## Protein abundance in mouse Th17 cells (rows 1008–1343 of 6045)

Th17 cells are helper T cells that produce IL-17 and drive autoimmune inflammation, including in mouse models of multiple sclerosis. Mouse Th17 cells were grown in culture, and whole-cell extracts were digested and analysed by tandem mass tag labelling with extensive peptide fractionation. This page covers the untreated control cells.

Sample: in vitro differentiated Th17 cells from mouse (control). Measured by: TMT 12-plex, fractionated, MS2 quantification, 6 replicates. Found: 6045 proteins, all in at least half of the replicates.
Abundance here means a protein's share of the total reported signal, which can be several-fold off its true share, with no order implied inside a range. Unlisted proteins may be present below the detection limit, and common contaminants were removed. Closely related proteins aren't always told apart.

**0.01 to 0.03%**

| gene | accession | description |
| --- | --- | --- |
| 2310022A10Rik | G5E8E3 | RIKEN cDNA 2310022A10 gene |
| 2900026A02Rik | A0A1B0GR85 | RIKEN cDNA 2900026A02 gene |
| Aacs | Q9D2R0 | Acetoacetyl-CoA synthetase |
| Abcd3 | P55096 | ATP-binding cassette sub-family D member 3 |
| Abcf3 | Q8K268 | ATP-binding cassette sub-family F member 3 |
| Acox1 | Q9R0H0 | Peroxisomal acyl-coenzyme A oxidase 1 |
| Acp1 | Q9D358 | Low molecular weight phosphotyrosine protein phosphatase |
| Acsf3 | Q3URE1 | Malonate--CoA ligase ACSF3, mitochondrial |
| Actn1 | Q7TPR4 | Alpha-actinin-1 |
| Actr2 | P61161 | Actin-related protein 2 |
| Adsl | P54822 | Adenylosuccinate lyase |
| Afdn | Q9QZQ1 | Afadin |
| Aimp1 | Q3UZG4 | Aminoacyl tRNA synthase complex-interacting multifunctional protein 1 |
| Akap13 | E9Q394 | A-kinase anchor protein 13 |
| Akap8 | Q9DBR0 | A-kinase anchor protein 8 |
| Akt2 | Q60823 | RAC-beta serine/threonine-protein kinase |
| Ankzf1 | Q80UU1 | tRNA endonuclease ANKZF1 |
| Anxa5 | P48036 | Annexin A5 |
| Anxa7 | Q07076 | Annexin A7 |
| Ap1g1 | P22892 | AP-1 complex subunit gamma-1 |
| Ap1m1 | P35585 | AP-1 complex subunit mu-1 |
| Ap3b1 | Q9Z1T1 | AP-3 complex subunit beta-1 |
| Ap3d1 | O54774 | AP-3 complex subunit delta-1 |
| Apaf1 | O88879 | Apoptotic protease-activating factor 1 |
| Apex1 | P28352 | DNA repair nuclease/redox regulator APEX1 |
| Aprt | P08030 | Adenine phosphoribosyltransferase |
| Arcn1 | Q5XJY5 | Coatomer subunit delta |
| Arhgap30 | Q640N3 | Rho GTPase-activating protein 30 |
| Arid4b | A2CG63 | AT-rich interactive domain-containing protein 4B |
| Ash2l | Q91X20 | Set1/Ash2 histone methyltransferase complex subunit ASH2 |
| Atad5 | Q4QY64 | ATPase family AAA domain-containing protein 5 |
| Atm | Q62388 | Serine-protein kinase ATM |
| Atp11b | Q6DFW5 | Phospholipid-transporting ATPase IF |
| Atp13a1 | Q9EPE9 | Endoplasmic reticulum transmembrane helix translocase |
| Atp2a3 | Q64518 | Sarcoplasmic/endoplasmic reticulum calcium ATPase 3 |
| Atp2b4 | Q6Q477 | Plasma membrane calcium-transporting ATPase 4 |
| Atp5f1e | P56382 | ATP synthase F(1) complex subunit epsilon, mitochondrial |
| Atr | E9QPK4 | Serine/threonine-protein kinase ATR |
| Aup1 | P70295 | Lipid droplet-regulating VLDL assembly factor AUP1 |
| Bach2 | P97303 | Transcription regulator protein BACH2 |
| Bag6 | Q9Z1R2 | Large proline-rich protein BAG6 |
| Bms1 | Q6PGF5 | BMS1 homolog, ribosome assembly protein (Yeast) |
| Bop1 | P97452 | Ribosome biogenesis protein BOP1 |
| Brd4 | Q9ESU6 | Bromodomain-containing protein 4 |
| Btaf1 | E9QAE3 | B-TFIID TATA-box-binding protein-associated factor 1 |
| C130039O16Rik | E9Q2I4 | ELM2 and Myb/SANT-like domain-containing 1 |
| Cacybp | Q9CXW3 | Calcyclin-binding protein |
| Casp3 | P70677 | Caspase-3 |
| Cd2bp2 | Q9CWK3 | CD2 antigen cytoplasmic tail-binding protein 2 |
| Cdk11b | P24788 | Cyclin-dependent kinase 11B |
| Cdk17 | Q8K0D0 | Cyclin-dependent kinase 17 |
| Cdkn2aip | Q8BI72 | CDKN2A-interacting protein |
| Cdv3 | Q4VAA2 | Protein CDV3 |
| Celf2 | Q9Z0H4 | CUGBP Elav-like family member 2 |
| Cep120 | Q7TSG1 | Centrosomal protein of 120 kDa |
| Cep170 | Q6A065 | Centrosomal protein of 170 kDa |
| Cep250 | Q60952 | Centrosome-associated protein CEP250 |
| Cep55 | Q8BT07 | Centrosomal protein of 55 kDa |
| Chaf1b | Q9D0N7 | Chromatin assembly factor 1 subunit B |
| Chd8 | Q09XV5 | Chromodomain-helicase-DNA-binding protein 8 |
| Cirbp | P60824 | Cold-inducible RNA-binding protein |
| Cit | P49025 | Citron Rho-interacting kinase |
| Clasp1 | Q80TV8 | CLIP-associating protein 1 |
| Clasp2 | Q8BRT1 | CLIP-associating protein 2 |
| Clpx | Q9JHS4 | ATP-dependent clpX-like chaperone, mitochondrial |
| Cltb | Q6IRU5 | Clathrin light chain B |
| Cndp2 | Q9D1A2 | Cytosolic non-specific dipeptidase |
| Cnn3 | Q9DAW9 | Calponin-3 |
| Cnot9 | Q9JKY0 | CCR4-NOT transcription complex subunit 9 |
| Cnp | P16330 | 2',3'-cyclic-nucleotide 3'-phosphodiesterase |
| Cog7 | Q3UM29 | Conserved oligomeric Golgi complex subunit 7 |
| Coro1b | Q9WUM3 | Coronin-1B |
| Coro1c | Q9WUM4 | Coronin-1C |
| Crocc | Q8CJ40 | Rootletin |
| Cstf2 | Q8BIQ5 | Cleavage stimulation factor subunit 2 |
| Ctbp1 | O88712 | C-terminal-binding protein 1 |
| Ctsa | P16675 | Lysosomal protective protein |
| Cul1 | Q9WTX6 | Cullin-1 |
| Cul5 | Q9D5V5 | Cullin-5 |
| Cux1 | H3BKT0 | Protein CASP |
| Cyb5b | Q9CQX2 | Cytochrome b5 type B |
| Cycs | P62897 | Cytochrome c, somatic |
| Cyrib | Q921M7 | CYFIP-related Rac1 interactor B |
| Ddost | O54734 | Dolichyl-diphosphooligosaccharide--protein glycosyltransferase 48 kDa subunit |
| Ddx18 | Q8K363 | ATP-dependent RNA helicase DDX18 |
| Ddx54 | Q8K4L0 | ATP-dependent RNA helicase DDX54 |
| Dhfr | P00375 | Dihydrofolate reductase |
| Diablo | Q9JIQ3 | Diablo IAP-binding mitochondrial protein |
| Dkc1 | Q9ESX5 | H/ACA ribonucleoprotein complex subunit DKC1 |
| Dlgap5 | A0A2I3BPW9 | Disks large-associated protein 5 |
| Dnajb11 | Q99KV1 | DnaJ homolog subfamily B member 11 |
| Dnajc1 | Q61712 | DnaJ homolog subfamily C member 1 |
| Dnajc11 | Q5U458 | DnaJ homolog subfamily C member 11 |
| Dnajc2 | P54103 | DnaJ homolog subfamily C member 2 |
| Drg2 | Q9QXB9 | Developmentally-regulated GTP-binding protein 2 |
| Dsp | E9Q557 | Desmoplakin |
| Dtx3l | Q3UIR3 | E3 ubiquitin-protein ligase DTX3L |
| Dtymk | P97930 | Thymidylate kinase |
| Dync1li1 | Q8R1Q8 | Cytoplasmic dynein 1 light intermediate chain 1 |
| Ecm1 | Q61508 | Extracellular matrix protein 1 |
| Ehd4 | Q9EQP2 | EH domain-containing protein 4 |
| Eif2s3x | Q9Z0N1 | Eukaryotic translation initiation factor 2 subunit 3, X-linked |
| Eif3j2 | Q66JS6 | Eukaryotic translation initiation factor 3 subunit J-B |
| Eif4g3 | A0A0N4SVL0 | Eukaryotic translation initiation factor 4 gamma 3 |
| Emc2 | Q9CRD2 | ER membrane protein complex subunit 2 |
| Ep300 | B2RWS6 | Histone acetyltransferase p300 |
| Ep400 | Q8CHI8 | E1A-binding protein p400 |
| Epb41 | P48193 | Protein 4.1 |
| Eri1 | Q7TMF2 | 3'-5' exoribonuclease 1 |
| Erp44 | Q9D1Q6 | Endoplasmic reticulum resident protein 44 |
| Esf1 | Q3V1V3 | ESF1 homolog |
| Esyt2 | Q3TZZ7 | Extended synaptotagmin-2 |
| Etfb | Q9DCW4 | Electron transfer flavoprotein subunit beta |
| Etfdh | Q921G7 | Electron transfer flavoprotein-ubiquinone oxidoreductase, mitochondrial |
| Exoc3 | Q6KAR6 | Exocyst complex component 3 |
| Fam50a | Q9WV03 | Protein FAM50A |
| Farsa | Q8C0C7 | Phenylalanine--tRNA ligase alpha subunit |
| Fkbp8 | O35465 | Peptidyl-prolyl cis-trans isomerase FKBP8 |
| Flot1 | O08917 | Flotillin-1 |
| Fmr1 | E9QAS9 | Synaptic functional regulator FMR1 |
| Gcc2 | E9PWI6 | GRIP and coiled-coil domain-containing protein 2 |
| Ggt7 | Q99JP7 | Glutathione hydrolase 7 |
| Gigyf2 | Q6Y7W8 | GRB10-interacting GYF protein 2 |
| Gm20425 | E9Q035 | Uncharacterized protein |
| Gm2a | Q60648 | Ganglioside GM2 activator |
| Gmfg | Q9ERL7 | Glia maturation factor gamma |
| Gorasp2 | Q99JX3 | Golgi reassembly-stacking protein 2 |
| Gsta4 | P24472 | Glutathione S-transferase A4 |
| Gtf2e2 | Q9D902 | General transcription factor IIE subunit 2 |
| Gzmb | P04187 | Granzyme B(G,H) |
| Haus5 | Q9D786 | HAUS augmin-like complex subunit 5 |
| Hdgf | P51859 | Hepatoma-derived growth factor |
| Herc1 | E9PZP8 | HECT and RLD domain-containing E3 ubiquitin protein ligase family member 1 |
| Hip1r | Q9JKY5 | Huntingtin-interacting protein 1-related protein |
| Hmgb3 | O54879 | High mobility group protein B3 |
| Hmgn5 | Q9JL35 | High mobility group nucleosome-binding domain-containing protein 5 |
| Hnrnpd | Q60668 | Heterogeneous nuclear ribonucleoprotein D0 |
| Hsd17b12 | O70503 | Very-long-chain 3-oxoacyl-CoA reductase |
| Igf2bp3 | Q9CPN8 | Insulin-like growth factor 2 mRNA-binding protein 3 |
| Ikbkb | O88351 | Inhibitor of nuclear factor kappa-B kinase subunit beta |
| Ints3 | Q7TPD0 | Integrator complex subunit 3 |
| Ipo7 | Q9EPL8 | Importin-7 |
| Itgb1 | P09055 | Integrin beta-1 |
| Itgb2 | P11835 | Integrin beta-2 |
| Iws1 | Q8C1D8 | Protein IWS1 homolog |
| Jak3 | Q62137 | Tyrosine-protein kinase JAK3 |
| Kcnab2 | Q3UPV6 | Voltage-gated potassium channel subunit beta-2 |
| Kdm2b | Q6P1G2 | Lysine-specific demethylase 2B |
| Kif20b | Q80WE4 | Kinesin-like protein KIF20B |
| Kif22 | Q3V300 | Kinesin-like protein KIF22 |
| Kif2c | Q922S8 | Kinesin-like protein KIF2C |
| Kif4 | P33174 | Chromosome-associated kinesin KIF4 |
| Kifc5b | E9PUA5 | Kinesin-like protein |
| Ksr1 | Q61097 | Kinase suppressor of Ras 1 |
| Lad1 | P57016 | Ladinin-1 |
| Las1l | A2BE28 | Ribosomal biogenesis protein LAS1L |
| Lasp1 | Q61792 | LIM and SH3 domain protein 1 |
| Lgals1 | P16045 | Galectin-1 |
| Lrrc47 | Q505F5 | Leucine-rich repeat-containing protein 47 |
| Lrrfip1 | Q3UZ39 | Leucine-rich repeat flightless-interacting protein 1 |
| Lsg1 | Q3UM18 | Large subunit GTPase 1 homolog |
| Ly9 | Q01965 | T-lymphocyte surface antigen Ly-9 |
| M6pr | P24668 | Cation-dependent mannose-6-phosphate receptor |
| Mad1l1 | Q9WTX8 | Mitotic spindle assembly checkpoint protein MAD1 |
| Madd | Q80U28 | MAP kinase-activating death domain protein |
| Magoh | P61327 | Protein mago nashi homolog |
| Malt1 | Q2TBA3 | Mucosa-associated lymphoid tissue lymphoma translocation protein 1 homolog |
| Man1a1 | P45700 | Mannosyl-oligosaccharide 1,2-alpha-mannosidase IA |
| Map4k4 | A0A0A6YWM8 | Mitogen-activated protein kinase kinase kinase kinase 4 |
| Map7d1 | A2AJI0 | MAP7 domain-containing protein 1 |
| Mapk1 | P63085 | Mitogen-activated protein kinase 1 |
| Mcf2l | Q64096 | Guanine nucleotide exchange factor DBS |
| Mcm3 | P25206 | DNA replication licensing factor MCM3 |
| Mdc1 | Q5PSV9 | Mediator of DNA damage checkpoint protein 1 |
| Mecr | Q9DCS3 | Enoyl-[acyl-carrier-protein] reductase, mitochondrial |
| Mga | A2AWL7 | MAX gene-associated protein |
| Mical1 | Q8VDP3 | [F-actin]-monooxygenase MICAL1 |
| Micu1 | Q8VCX5 | Calcium uptake protein 1, mitochondrial |
| Mlec | Q6ZQI3 | Malectin |
| Mogs | Q80UM7 | Mannosyl-oligosaccharide glucosidase |
| Morf4l1 | P60762 | Mortality factor 4-like protein 1 |
| Mrpl19 | Q9D338 | Large ribosomal subunit protein bL19m |
| Mrpl28 | Q9D1B9 | Large ribosomal subunit protein bL28m |
| Mrpl38 | Q8K2M0 | Large ribosomal subunit protein mL38 |
| Mrpl39 | Q9JKF7 | Large ribosomal subunit protein mL39 |
| Mrpl45 | Q9D0Q7 | Large ribosomal subunit protein mL45 |
| Mrpl9 | Q99N94 | Large ribosomal subunit protein bL9m |
| Mrps15 | Q9DC71 | Small ribosomal subunit protein uS15m |
| Mrps22 | Q9CXW2 | Small ribosomal subunit protein mS22 |
| Mrps26 | Q80ZS3 | Small ribosomal subunit protein mS26 |
| Mtatp8 | P03930 | ATP synthase F(0) complex subunit 8 |
| Mycbp | Q9EQS3 | c-Myc-binding protein |
| Myo1c | Q9WTI7 | Unconventional myosin-Ic |
| Nbas | E9Q411 | Neuroblastoma-amplified sequence |
| Ncapg2 | Q6DFV1 | Condensin-2 complex subunit G2 |
| Ncoa5 | Q91W39 | Nuclear receptor coactivator 5 |
| Ndufa10 | Q99LC3 | NADH dehydrogenase [ubiquinone] 1 alpha subcomplex subunit 10, mitochondrial |
| Ndufs4 | E9QPX3 | NADH dehydrogenase [ubiquinone] iron-sulfur protein 4, mitochondrial |
| Nelfb | Q8C4Y3 | Negative elongation factor B |
| Noc2l | J3QK52 | Nucleolar complex protein 2 homolog |
| Nom1 | Q3UFM5 | Nucleolar MIF4G domain-containing protein 1 |
| Nomo1 | Q6GQT9 | BOS complex subunit NOMO1 |
| Nup160 | Q9Z0W3 | Nuclear pore complex protein Nup160 |
| Nvl | Q9DBY8 | Nuclear valosin-containing protein-like |
| Oas3 | Q8VI93 | 2'-5'-oligoadenylate synthase 3 |
| Ogdh | Q60597 | 2-oxoglutarate dehydrogenase complex component E1 |
| Pacs1 | Q8K212 | Phosphofurin acidic cluster sorting protein 1 |
| Paf1 | Q8K2T8 | RNA polymerase II-associated factor 1 homolog |
| Pafah1b1 | P63005 | Platelet-activating factor acetylhydrolase IB subunit beta |
| Pak2 | Q8CIN4 | Serine/threonine-protein kinase PAK 2 |
| Parp14 | Q2EMV9 | Protein mono-ADP-ribosyltransferase PARP14 |
| Pcnp | Q6P8I4 | PEST proteolytic signal-containing nuclear protein |
| Pfn1 | P62962 | Profilin-1 |
| Phf8 | Q80TJ7 | Histone lysine demethylase PHF8 |
| Phip | Q8VDD9 | PH-interacting protein |
| Picalm | Q7M6Y3 | Phosphatidylinositol-binding clathrin assembly protein |
| Pigs | Q6PD26 | GPI-anchor transamidase component PIGS |
| Pkn1 | P70268 | Serine/threonine-protein kinase N1 |
| Plk1 | Q07832 | Serine/threonine-protein kinase PLK1 |
| Pmm2 | Q9Z2M7 | Phosphomannomutase 2 |
| Pogz | Q8BZH4 | Pogo transposable element with ZNF domain |
| Ppp4r3a | Q6P2K6 | Serine/threonine-protein phosphatase 4 regulatory subunit 3A |
| Pqbp1 | Q91VJ5 | Polyglutamine-binding protein 1 |
| Prdx6 | D3Z0Y2 | Peroxiredoxin-6 |
| Preb | Q9WUQ2 | Guanine nucleotide-exchange factor SEC12 |
| Prmt1 | A0A171KXD3 | Protein arginine N-methyltransferase 1 |
| Pros1 | Q08761 | Vitamin K-dependent protein S |
| Prps1l3 | G3UXL2 | Phosphoribosyl pyrophosphate synthetase 1-like 3 |
| Psat1 | Q99K85 | Phosphoserine aminotransferase |
| Psmb7 | P70195 | Proteasome subunit beta type-7 |
| Psmc4 | P54775 | 26S proteasome regulatory subunit 6B |
| Psme1 | P97371 | Proteasome activator complex subunit 1 |
| Ptcd3 | Q14C51 | Small ribosomal subunit protein mS39 |
| Ptpn1 | P35821 | Tyrosine-protein phosphatase non-receptor type 1 |
| Ptpn11 | P35235 | Tyrosine-protein phosphatase non-receptor type 11 |
| Pum3 | Q8BKS9 | Pumilio homolog 3 |
| Pura | P42669 | Transcriptional activator protein Pur-alpha |
| Pus1 | Q9WU56 | Pseudouridylate synthase 1 homolog |
| Pus10 | Q9D3U0 | tRNA pseudouridine synthase Pus10 |
| Pycr2 | Q922Q4 | Pyrroline-5-carboxylate reductase 2 |
| Rab11b | P46638 | Ras-related protein Rab-11B |
| Rab18 | P35293 | Ras-related protein Rab-18 |
| Rab2a | P53994 | Ras-related protein Rab-2A |
| Rab6a | P35279 | Ras-related protein Rab-6A |
| Rabep2 | Q91WG2 | Rab GTPase-binding effector protein 2 |
| Rac1 | P63001 | Ras-related C3 botulinum toxin substrate 1 |
| Ranbp3 | Q9CT10 | Ran-binding protein 3 |
| Rap1gds1 | E9Q912 | Rap1 GTPase-GDP dissociation stimulator 1 |
| Rbm27 | Q5SFM8 | RNA-binding protein 27 |
| Rbm28 | Q8CGC6 | RNA-binding protein 28 |
| Rbm39 | Q8VH51 | RNA-binding protein 39 |
| Rltpr | S0DHL8 | Capping protein, Arp2/3 and myosin-I linker protein 2 |
| Rnf40 | Q3U319 | E3 ubiquitin-protein ligase BRE1B |
| Rpap3 | Q9D706 | RNA polymerase II-associated protein 3 |
| Rpl22 | P67984 | Large ribosomal subunit protein eL22 |
| Rpl27 | P61358 | Large ribosomal subunit protein eL27 |
| Rpl31 | P62900 | Large ribosomal subunit protein eL31 |
| Rpl37 | Q9D823 | Large ribosomal subunit protein eL37 |
| Rpl37a | P61514 | Large ribosomal subunit protein eL43 |
| Rplp2 | P99027 | Large ribosomal subunit protein P2 |
| Rps24 | P62849 | Small ribosomal subunit protein eS24 |
| Rps25 | P62852 | Small ribosomal subunit protein eS25 |
| Rps5 | P97461 | Small ribosomal subunit protein uS7 |
| S100a10 | P08207 | Protein S100-A10 |
| Sacm1l | Q9EP69 | Phosphatidylinositol-3-phosphatase SAC1 |
| Sae1 | Q9R1T2 | SUMO-activating enzyme subunit 1 |
| Sars1 | P26638 | Serine--tRNA ligase, cytoplasmic |
| Sbf1 | Q6ZPE2 | Myotubularin-related protein 5 |
| Scaf8 | Q6DID3 | SR-related and CTD-associated factor 8 |
| Scd2 | P13011 | Stearoyl-CoA desaturase 2 |
| Scfd1 | Q8BRF7 | Sec1 family domain-containing protein 1 |
| Scyl2 | Q8CFE4 | SCY1-like protein 2 |
| Sec23a | Q01405 | Protein transport protein Sec23A |
| Septin1 | P42209 | Septin-1 |
| Sgpl1 | Q8R0X7 | Sphingosine-1-phosphate lyase 1 |
| Sh3bgrl3 | Q91VW3 | SH3 domain-binding glutamic acid-rich-like protein 3 |
| Sipa1l1 | Q8C0T5 | Signal-induced proliferation-associated 1-like protein 1 |
| Skp1 | Q9WTX5 | S-phase kinase-associated protein 1 |
| Slc25a13 | Q9QXX4 | Electrogenic aspartate/glutamate antiporter SLC25A13, mitochondrial |
| Slc25a24 | Q8BMD8 | Mitochondrial adenyl nucleotide antiporter SLC25A24 |
| Slc25a4 | P48962 | ADP/ATP translocase 1 |
| Slc2a1 | P17809 | Solute carrier family 2, facilitated glucose transporter member 1 |
| Slc38a10 | Q5I012 | Solute carrier family 38 member 10 |
| Smarce1 | O54941 | SWI/SNF-related matrix-associated actin-dependent regulator of chromatin subfamily E member 1 |
| Snrpb2 | Q9CQI7 | U2 small nuclear ribonucleoprotein B'' |
| Snx9 | Q91VH2 | Sorting nexin-9 |
| Srpk1 | O70551 | SRSF protein kinase 1 |
| Srrm1 | Q52KI8 | Serine/arginine repetitive matrix protein 1 |
| Srsf2 | Q62093 | Serine/arginine-rich splicing factor 2 |
| Stag2 | O35638 | Cohesin subunit SA-2 |
| Stat3 | P42227 | Signal transducer and activator of transcription 3 |
| Stn1 | Q8K2X3 | CST complex subunit STN1 |
| Strn | O55106 | Striatin |
| Stt3a | P46978 | Dolichyl-diphosphooligosaccharide--protein glycosyltransferase subunit STT3A |
| Suz12 | Q80U70 | Polycomb protein Suz12 |
| Tars1 | Q9D0R2 | Threonine--tRNA ligase 1, cytoplasmic |
| Tbcd | Q8BYA0 | Tubulin-specific chaperone D |
| Tnpo1 | Q8BFY9 | Transportin-1 |
| Topbp1 | Q6ZQF0 | DNA topoisomerase 2-binding protein 1 |
| Tp53bp1 | P70399 | TP53-binding protein 1 |
| Tubg1 | P83887 | Tubulin gamma-1 chain |
| Tut4 | B2RX14 | Terminal uridylyltransferase 4 |
| Txnrd2 | Q9JLT4 | Thioredoxin reductase 2, mitochondrial |
| U2af2 | P26369 | Splicing factor U2AF 65 kDa subunit |
| Ubfd1 | Q78JW9 | Ubiquitin domain-containing protein UBFD1 |
| Ubr2 | Q6WKZ8 | E3 ubiquitin-protein ligase UBR2 |
| Uqcrc1 | Q9CZ13 | Cytochrome b-c1 complex subunit 1, mitochondrial |
| Uqcrq | Q9CQ69 | Cytochrome b-c1 complex subunit 8 |
| Uso1 | Q9Z1Z0 | General vesicular transport factor p115 |
| Usp14 | Q9JMA1 | Ubiquitin carboxyl-terminal hydrolase 14 |
| Usp4 | P35123 | Ubiquitin carboxyl-terminal hydrolase 4 |
| Usp47 | Q8BY87 | Ubiquitin carboxyl-terminal hydrolase 47 |
| Usp8 | Q80U87 | Ubiquitin carboxyl-terminal hydrolase 8 |
| Vapb | Q8BH80 | Vesicle-associated membrane protein, associated protein B and C |
| Vcl | Q64727 | Vinculin |
| Vdac1 | Q60932 | Non-selective voltage-gated ion channel VDAC1 |
| Vps26b | Q8C0E2 | Vacuolar protein sorting-associated protein 26B |
| Vps36 | Q91XD6 | Vacuolar protein-sorting-associated protein 36 |
| Vps53 | Q8CCB4 | Vacuolar protein sorting-associated protein 53 homolog |
| Vwa8 | Q8CC88 | von Willebrand factor A domain-containing protein 8 |
| Wdhd1 | P59328 | WD repeat and HMG-box DNA-binding protein 1 |
| Wdr1 | O88342 | WD repeat-containing protein 1 |
| Wdr12 | Q9JJA4 | Ribosome biogenesis protein WDR12 |
| Wdr36 | Q3TA68 | WD repeat domain 36 |
| Wdr46 | Q9Z0H1 | WD repeat-containing protein 46 |
| Xpnpep1 | Q3UE92 | X-prolyl aminopeptidase (Aminopeptidase P) 1, soluble, isoform CRA_b |
| Xrcc6 | P23475 | X-ray repair cross-complementing protein 6 |
| Xrn1 | P97789 | 5'-3' exoribonuclease 1 |
| Ybx1 | P62960 | Y-box-binding protein 1 |
| Ythdc1 | E9Q5K9 | YTH domain-containing protein 1 |
| Ythdf1 | P59326 | YTH domain-containing family protein 1 |
| Zc3h14 | Q8BJ05 | Zinc finger CCCH domain-containing protein 14 |
| Zc3h15 | Q3TIV5 | Zinc finger CCCH domain-containing protein 15 |
| Zfp292 | Q9Z2U2 | Zinc finger protein 292 |
| Zmynd8 | A2A484 | Zinc finger, MYND-type-containing 8 |
| Znfx1 | Q8R151 | NFX1-type zinc finger-containing protein 1 |